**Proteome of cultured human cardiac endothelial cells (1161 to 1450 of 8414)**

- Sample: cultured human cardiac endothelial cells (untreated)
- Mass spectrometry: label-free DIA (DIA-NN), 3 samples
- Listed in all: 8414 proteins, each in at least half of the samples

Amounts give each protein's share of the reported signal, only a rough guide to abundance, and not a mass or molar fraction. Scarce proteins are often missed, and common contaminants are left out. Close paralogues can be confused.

HEBP2 (Heme-binding protein 2): 0.012%; EDC3 (Enhancer of mRNA-decapping protein 3): 0.012%; CSNK2B (Casein kinase II subunit beta): 0.012%; GRPEL1 (GrpE protein homolog 1, mitochondrial): 0.012%; PSME3 (Proteasome activator complex subunit 3): 0.012%; LAMTOR1 (Ragulator complex protein LAMTOR1): 0.012%; OAT (Ornithine aminotransferase, mitochondrial): 0.012%; ISYNA1 (Inositol-3-phosphate synthase 1): 0.012%; RTF1 (RNA polymerase-associated protein RTF1 homolog): 0.012%; MGST1 (Microsomal glutathione S-transferase 1): 0.012%; TFG (Protein TFG): 0.012%; SRSF6 (Serine/arginine-rich splicing factor 6): 0.012%; OXSR1 (Serine/threonine-protein kinase OSR1): 0.012%; ALDH9A1 (4-trimethylaminobutyraldehyde dehydrogenase): 0.012%; PSMA2 (Proteasome subunit alpha type-2): 0.012%; PITPNA (Phosphatidylinositol transfer protein alpha isoform): 0.012%; MAT2B (Methionine adenosyltransferase 2 subunit beta): 0.012%; VPS29 (Vacuolar protein sorting-associated protein 29): 0.012%; CEPT1 (Choline/ethanolaminephosphotransferase 1): 0.012%; PDHA1 (Pyruvate dehydrogenase E1 component subunit alpha, somatic form, mitochondrial): 0.012%; HAGH (Hydroxyacylglutathione hydrolase, mitochondrial): 0.012%; MACF1 (Microtubule-actin cross-linking factor 1, isoforms 1/2/3/4/5): 0.012%; PFN2 (Profilin-2): 0.012%; PARP1 (Poly [ADP-ribose] polymerase 1): 0.012%.
SRRT (Serrate RNA effector molecule homolog): 0.012%; TOMM22 (Mitochondrial import receptor subunit TOM22 homolog): 0.012%; ITGB3 (Integrin beta-3): 0.012%; KLC1 (Kinesin light chain 1): 0.012%; UQCRC2 (Cytochrome b-c1 complex subunit 2, mitochondrial): 0.012%; TMED5 (Transmembrane emp24 domain-containing protein 5): 0.012%; VAMP3 (Vesicle-associated membrane protein 3): 0.012%; TMA7 (Translation machinery-associated protein 7): 0.012%; MAP1S (Microtubule-associated protein 1S): 0.012%; FARSA (Phenylalanine--tRNA ligase alpha subunit): 0.012%; DDX21 (Nucleolar RNA helicase 2): 0.012%; ABCE1 (ATP-binding cassette sub-family E member 1): 0.012%; IRGQ (Immunity-related GTPase family Q protein): 0.012%; ATP6V1G1 (V-type proton ATPase subunit G 1): 0.012%; POLR2B (DNA-directed RNA polymerase II subunit RPB2): 0.012%; RO60 (RNA-binding protein RO60): 0.012%; ERAP1 (Endoplasmic reticulum aminopeptidase 1): 0.012%; ECE1 (Endothelin-converting enzyme 1): 0.012%; PACSIN2 (Protein kinase C and casein kinase substrate in neurons protein 2): 0.012%; SAMM50 (Sorting and assembly machinery component 50 homolog): 0.012%; BUB3 (Mitotic checkpoint protein BUB3): 0.012%; ABCB7 (Iron-sulfur clusters transporter ABCB7, mitochondrial): 0.012%; NUCKS1 (Nuclear ubiquitous casein and cyclin-dependent kinase substrate 1): 0.012%; CAVIN3 (Caveolae-associated protein 3): 0.011%.
PGM2L1 (Glucose 1,6-bisphosphate synthase): 0.011%; FBN1 (Fibrillin-1): 0.011%; ECH1 (Delta(3,5)-Delta(2,4)-dienoyl-CoA isomerase, mitochondrial): 0.011%; EIF5 (Eukaryotic translation initiation factor 5): 0.011%; NCKAP1 (Nck-associated protein 1): 0.011%; EFTUD2 (116 kDa U5 small nuclear ribonucleoprotein component): 0.011%; TOP1 (DNA topoisomerase 1): 0.011%; DCTN3 (Dynactin subunit 3): 0.011%; NACC1 (Nucleus accumbens-associated protein 1): 0.011%; SIAE (Sialate O-acetylesterase): 0.011%; TARDBP (TAR DNA-binding protein 43): 0.011%; ARHGAP1 (Rho GTPase-activating protein 1): 0.011%; HSPH1 (Heat shock protein 105 kDa): 0.011%; SMC3 (Structural maintenance of chromosomes protein 3): 0.011%; SMAP (Small acidic protein): 0.011%; EEF1E1 (Eukaryotic translation elongation factor 1 epsilon-1): 0.011%; C1QTNF5 (Complement C1q tumor necrosis factor-related protein 5): 0.011%; HNRNPUL1 (Heterogeneous nuclear ribonucleoprotein U-like protein 1): 0.011%; HEBP1 (Heme-binding protein 1): 0.011%; SEC24D (Protein transport protein Sec24D): 0.011%; MBOAT7 (Membrane-bound acylglycerophosphatidylinositol O-acyltransferase MBOAT7): 0.011%; DNAJC10 (DnaJ homolog subfamily C member 10): 0.011%; NMT1 (Glycylpeptide N-tetradecanoyltransferase 1): 0.011%; PMM2 (Phosphomannomutase 2): 0.011%.
STAT3 (Signal transducer and activator of transcription 3): 0.011%; KIF5B (Kinesin-1 heavy chain): 0.011%; DNM2 (Dynamin-2): 0.011%; ACADM (Medium-chain specific acyl-CoA dehydrogenase, mitochondrial): 0.011%; RAB14 (Ras-related protein Rab-14): 0.011%; UBE2Z (Ubiquitin-conjugating enzyme E2 Z): 0.011%; VKORC1 (Vitamin K epoxide reductase complex subunit 1): 0.011%; FKBP4 (Peptidyl-prolyl cis-trans isomerase FKBP4): 0.011%; NSDHL (Sterol-4-alpha-carboxylate 3-dehydrogenase, decarboxylating): 0.011%; MRPL12 (Large ribosomal subunit protein bL12m): 0.011%; SGTA (Small glutamine-rich tetratricopeptide repeat-containing protein alpha): 0.011%; CHMP2A (Charged multivesicular body protein 2a): 0.011%; DPP7 (Dipeptidyl peptidase 2): 0.011%; PRPF8 (Pre-mRNA-processing-splicing factor 8): 0.011%; CBX3 (Chromobox protein homolog 3): 0.011%; TMED2 (Transmembrane emp24 domain-containing protein 2): 0.011%; UBA6 (Ubiquitin-like modifier-activating enzyme 6): 0.011%; GNAQ (Guanine nucleotide-binding protein G(q) subunit alpha): 0.011%; PRMT5 (Protein arginine N-methyltransferase 5): 0.011%; NRAS/HRAS/KRAS (GTPase NRas): 0.011%; TMX3 (Protein disulfide-isomerase TMX3): 0.011%; ACO2 (Aconitate hydratase, mitochondrial): 0.011%; NDRG1 (Protein NDRG1): 0.011%; TFRC (Transferrin receptor protein 1): 0.011%.
RAB13 (Ras-related protein Rab-13): 0.011%; TMEM33 (Transmembrane protein 33): 0.011%; RAB1C/RAB1B (Putative Ras-related protein Rab-1C): 0.011%; QKI (KH domain-containing RNA-binding protein QKI): 0.011%; DENR (Density-regulated protein): 0.011%; DOCK9 (Dedicator of cytokinesis protein 9): 0.011%; CARM1 (Histone-arginine methyltransferase CARM1): 0.011%; BTF3L4 (Transcription factor BTF3 homolog 4): 0.011%; CSNK2A1 (Casein kinase II subunit alpha): 0.011%; GMPS (GMP synthase [glutamine-hydrolyzing]): 0.011%; PPM1G (Protein phosphatase 1G): 0.011%; DDX42 (ATP-dependent RNA helicase DDX42): 0.011%; MYCT1 (Myc target protein 1): 0.011%; AP3S1 (AP-3 complex subunit sigma-1): 0.011%; SNRPA (U1 small nuclear ribonucleoprotein A): 0.011%; NRP1 (Neuropilin-1): 0.011%; THRAP3 (Thyroid hormone receptor-associated protein 3): 0.011%; SEPTIN11 (Septin-11): 0.011%; SLC25A1 (Tricarboxylate transport protein, mitochondrial): 0.011%; RPE (Ribulose-phosphate 3-epimerase): 0.011%; BCAT1 (Branched-chain-amino-acid aminotransferase, cytosolic): 0.011%; KPNA5/KPNA6/KPNA1 (Importin subunit alpha-6): 0.011%; NDUFS3 (NADH dehydrogenase [ubiquinone] iron-sulfur protein 3, mitochondrial): 0.011%; SLC16A3 (Monocarboxylate transporter 4): 0.011%.
RBM39 (RNA-binding protein 39): 0.011%; RPL37A (Large ribosomal subunit protein eL43): 0.011%; UCHL3 (Ubiquitin carboxyl-terminal hydrolase isozyme L3): 0.01%; RAB5A (Ras-related protein Rab-5A): 0.01%; KIF2A (Kinesin-like protein KIF2A): 0.01%; SH3GLB1 (Endophilin-B1): 0.01%; TARS3/TARS1 (Threonine--tRNA ligase 2, cytoplasmic): 0.01%; CSDE1 (Cold shock domain-containing protein E1): 0.01%; DCAKD (Dephospho-CoA kinase domain-containing protein): 0.01%; FUBP3 (Far upstream element-binding protein 3): 0.01%; ALDH3A2 (Aldehyde dehydrogenase family 3 member A2): 0.01%; NDUFB8 (NADH dehydrogenase [ubiquinone] 1 beta subcomplex subunit 8, mitochondrial): 0.01%; ATP5F1EP2 (ATP synthase subunit epsilon-like protein, mitochondrial): 0.01%; RAI14 (Ankycorbin): 0.01%; NAE1 (NEDD8-activating enzyme E1 regulatory subunit): 0.01%; NPTN (Neuroplastin): 0.01%; HOMER3 (Homer protein homolog 3): 0.01%; PABPC4 (Polyadenylate-binding protein 4): 0.01%; GLTP (Glycolipid transfer protein): 0.01%; STING1 (Stimulator of interferon genes protein): 0.01%; NDUFS1 (NADH-ubiquinone oxidoreductase 75 kDa subunit, mitochondrial): 0.01%; PCDH1 (Protocadherin-1): 0.01%; PSPC1 (Paraspeckle component 1): 0.01%; LSM6 (U6 snRNA-associated Sm-like protein LSm6): 0.01%.
TRAPPC3 (Trafficking protein particle complex subunit 3): 0.01%; CNP (2',3'-cyclic-nucleotide 3'-phosphodiesterase): 0.01%; TJP1 (Tight junction protein 1): 0.01%; TKTL2 (Transketolase-like protein 2): 0.01%; ECPAS (Proteasome adapter and scaffold protein ECM29): 0.01%; CELF1 (CUGBP Elav-like family member 1): 0.01%; ARHGEF1 (Rho guanine nucleotide exchange factor 1): 0.01%; CYFIP1 (Cytoplasmic FMR1-interacting protein 1): 0.01%; SLC3A2 (Amino acid transporter heavy chain SLC3A2): 0.01%; ME2 (NAD-dependent malic enzyme, mitochondrial): 0.01%; FLII (Protein flightless-1 homolog): 0.01%; CD276 (CD276 antigen): 0.01%; RANGAP1 (Ran GTPase-activating protein 1): 0.01%; WASF2 (Actin-binding protein WASF2): 0.01%; NPLOC4 (Nuclear protein localization protein 4 homolog): 0.01%; HLA-H/HLA-A (Putative HLA class I histocompatibility antigen, alpha chain H): 0.01%; HIP1R (Huntingtin-interacting protein 1-related protein): 0.01%; MAP4K4 (Mitogen-activated protein kinase kinase kinase kinase 4): 0.01%; ATP6V1E1 (V-type proton ATPase subunit E 1): 0.01%; AP1M1 (AP-1 complex subunit mu-1): 0.01%; XPNPEP1 (Xaa-Pro aminopeptidase 1): 0.0099%; ZRANB2 (Zinc finger Ran-binding domain-containing protein 2): 0.0099%; SYNM (Synemin): 0.0099%; TNKS1BP1 (182 kDa tankyrase-1-binding protein): 0.0099%.
APP (Amyloid-beta precursor protein): 0.0099%; LPCAT2 (Lysophosphatidylcholine acyltransferase 2): 0.0099%; EPHX1 (Epoxide hydrolase 1): 0.0099%; NDUFB11 (NADH dehydrogenase [ubiquinone] 1 beta subcomplex subunit 11, mitochondrial): 0.0099%; PDLIM3 (PDZ and LIM domain protein 3): 0.0099%; EI24 (Etoposide-induced protein 2.4 homolog): 0.0098%; SH3PXD2B (SH3 and PX domain-containing protein 2B): 0.0098%; RAB32 (Ras-related protein Rab-32): 0.0098%; EMD (Emerin): 0.0098%; SLC25A11 (Mitochondrial 2-oxoglutarate/malate carrier protein): 0.0098%; IGF2BP2 (Insulin-like growth factor 2 mRNA-binding protein 2): 0.0098%; DYNC1LI1 (Cytoplasmic dynein 1 light intermediate chain 1): 0.0098%; SNRPF (Small nuclear ribonucleoprotein F): 0.0098%; XRN1 (5'-3' exoribonuclease 1): 0.0098%; UBAP2L (Ubiquitin-associated protein 2-like): 0.0098%; ASCC3 (Activating signal cointegrator 1 complex subunit 3): 0.0098%; SDHB (Succinate dehydrogenase [ubiquinone] iron-sulfur subunit, mitochondrial): 0.0098%; FERMT2 (Fermitin family homolog 2): 0.0098%; PCBD1 (Pterin-4-alpha-carbinolamine dehydratase): 0.0097%; LETM1 (Mitochondrial proton/calcium exchanger protein): 0.0097%; RAB1A (Ras-related protein Rab-1A): 0.0097%; MTAP (S-methyl-5'-thioadenosine phosphorylase): 0.0097%; UPF1 (Regulator of nonsense transcripts 1): 0.0097%; SNRPA1 (U2 small nuclear ribonucleoprotein A'): 0.0097%.
GFUS (GDP-L-fucose synthase): 0.0097%; PFAS (Phosphoribosylformylglycinamidine synthase): 0.0097%; RMDN3 (Regulator of microtubule dynamics protein 3): 0.0097%; COPS2 (COP9 signalosome complex subunit 2): 0.0097%; UQCRC1 (Cytochrome b-c1 complex subunit 1, mitochondrial): 0.0097%; PALD1 (Paladin): 0.0096%; NDUFS8 (NADH dehydrogenase [ubiquinone] iron-sulfur protein 8, mitochondrial): 0.0096%; PAK3/PAK1/PAK2 (Serine/threonine-protein kinase PAK 3): 0.0096%; VAMP2/VAMP3 (Vesicle-associated membrane protein 2): 0.0096%; GNAS (Guanine nucleotide-binding protein G(s) subunit alpha isoforms short): 0.0096%; SNRPC (U1 small nuclear ribonucleoprotein C): 0.0096%; HUWE1 (E3 ubiquitin-protein ligase HUWE1): 0.0096%; CACYBP (Calcyclin-binding protein): 0.0095%; LRRC47 (Leucine-rich repeat-containing protein 47): 0.0095%; ICAM1 (Intercellular adhesion molecule 1): 0.0095%; ZW10 (Centromere/kinetochore protein zw10 homolog): 0.0095%; PLXND1 (Plexin-D1): 0.0095%; ZNF207 (BUB3-interacting and GLEBS motif-containing protein ZNF207): 0.0095%; GCN1 (Stalled ribosome sensor GCN1): 0.0095%; CZIB (CXXC motif containing zinc binding protein): 0.0095%; EPB41L2 (Band 4.1-like protein 2): 0.0095%; NDUFA9 (NADH dehydrogenase [ubiquinone] 1 alpha subcomplex subunit 9, mitochondrial): 0.0095%; NOMO1/NOMO2 (BOS complex subunit NOMO1): 0.0095%; JPT2 (Jupiter microtubule associated homolog 2): 0.0095%.
PTPRB (Receptor-type tyrosine-protein phosphatase beta): 0.0095%; PDXK (Pyridoxal kinase): 0.0095%; ARL1 (ADP-ribosylation factor-like protein 1): 0.0095%; WWTR1 (WW domain-containing transcription regulator protein 1): 0.0095%; IDE (Insulin-degrading enzyme): 0.0094%; TES (Testin): 0.0094%; MPST (3-mercaptopyruvate sulfurtransferase): 0.0094%; LARP1 (La-related protein 1): 0.0094%; HRAS (GTPase HRas): 0.0094%; HACD3 (Very-long-chain (3R)-3-hydroxyacyl-CoA dehydratase 3): 0.0094%; NAGA (Alpha-N-acetylgalactosaminidase): 0.0094%; SOD2 (Superoxide dismutase [Mn], mitochondrial): 0.0094%; RCC2 (Protein RCC2): 0.0094%; RAP1GDS1 (Rap1 GTPase-GDP dissociation stimulator 1): 0.0094%; WFS1 (Wolframin): 0.0094%; AGL (Glycogen debranching enzyme): 0.0094%; GALE (UDP-glucose 4-epimerase): 0.0094%; STAB1 (Stabilin-1): 0.0094%; RAB5B (Ras-related protein Rab-5B): 0.0094%; SRSF10 (Serine/arginine-rich splicing factor 10): 0.0094%; NDUFB1 (NADH dehydrogenase [ubiquinone] 1 beta subcomplex subunit 1): 0.0093%; FAM114A1 (Protein NOXP20): 0.0093%; BAG6 (Large proline-rich protein BAG6): 0.0093%; PITRM1 (Presequence protease, mitochondrial): 0.0093%.
COPS6 (COP9 signalosome complex subunit 6): 0.0093%; LUC7L2 (Putative RNA-binding protein Luc7-like 2): 0.0092%; TOMM40 (Mitochondrial import receptor subunit TOM40 homolog): 0.0092%; GOT1 (Aspartate aminotransferase, cytoplasmic): 0.0092%; TTC1 (Tetratricopeptide repeat protein 1): 0.0092%; TM9SF4 (Transmembrane 9 superfamily member 4): 0.0092%; COMT (Catechol O-methyltransferase): 0.0092%; TST (Thiosulfate sulfurtransferase): 0.0092%; ELMO1 (Engulfment and cell motility protein 1): 0.0092%; ARHGAP17 (Rho GTPase-activating protein 17): 0.0092%; TUBG1 (Tubulin gamma-1 chain): 0.0092%; RTN3 (Reticulon-3): 0.0092%; CCDC6 (Coiled-coil domain-containing protein 6): 0.0092%; MCM7 (DNA replication licensing factor MCM7): 0.0092%; LZIC (Protein LZIC): 0.0092%; ADAM10 (Disintegrin and metalloproteinase domain-containing protein 10): 0.0092%; NASP (Nuclear autoantigenic sperm protein): 0.0092%; TMEM109 (Voltage-gated monoatomic cation channel TMEM109): 0.0092%; LGALS9 (Galectin-9): 0.0092%; FAM162A (Protein FAM162A): 0.0091%; TWF1 (Twinfilin-1): 0.0091%; RALB (Ras-related protein Ral-B): 0.0091%; PPT1 (Palmitoyl-protein thioesterase 1): 0.0091%; RAP2A/RAP2B/RAP2C (Ras-related protein Rap-2a): 0.0091%.
HSPA4L (Heat shock 70 kDa protein 4L): 0.0091%; ABRACL (Costars family protein ABRACL): 0.0091%; TMX1 (Thioredoxin-related transmembrane protein 1): 0.0091%; NIPSNAP2 (Protein NipSnap homolog 2): 0.0091%; GORASP2 (Golgi reassembly-stacking protein 2): 0.0091%; ABCF1 (ATP-binding cassette sub-family F member 1): 0.0091%; GLS (Glutaminase kidney isoform, mitochondrial): 0.009%; UBA3 (NEDD8-activating enzyme E1 catalytic subunit): 0.009%; PARVA (Alpha-parvin): 0.009%; NUDCD1 (NudC domain-containing protein 1): 0.009%; NCK1 (SH2/SH3 adapter protein NCK1): 0.009%; TMEM201 (Transmembrane protein 201): 0.009%; KTN1 (Kinectin): 0.009%; SNX9 (Sorting nexin-9): 0.009%; CPOX (Oxygen-dependent coproporphyrinogen-III oxidase, mitochondrial): 0.009%; HGS (Hepatocyte growth factor-regulated tyrosine kinase substrate): 0.009%; HMGB3 (High mobility group protein B3): 0.009%; SAE1 (SUMO-activating enzyme subunit 1): 0.0089%; KPNA4 (Importin subunit alpha-3): 0.0089%; ACIN1 (Apoptotic chromatin condensation inducer in the nucleus): 0.0089%; COL5A1 (Collagen alpha-1(V) chain): 0.0089%; MYEF2 (Myelin expression factor 2): 0.0089%; GGH (Gamma-glutamyl hydrolase): 0.0089%; PPP3CA (Protein phosphatase 3 catalytic subunit alpha): 0.0089%.
AAMDC (Mth938 domain-containing protein): 0.0089%; H2AC20/H2AC18 (Histone H2A type 2-C): 0.0089%.